dhrs7b (Dehydrogenase/reductase SDR family member 7B), Danio rerio

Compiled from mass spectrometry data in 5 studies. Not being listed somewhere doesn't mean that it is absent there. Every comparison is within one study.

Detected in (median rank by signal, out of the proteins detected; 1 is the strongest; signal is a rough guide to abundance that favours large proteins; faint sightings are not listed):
retina | no. 220 of 1300 (1 study)
brain | no. 420 of 800 (1 study)
gastrointestinal tract | no. 1100 of 1700 (1 study)
PAC2 cells | no. 2300 of 6400 (1 study)
embryo | no. 2100 of 3800 (1 study)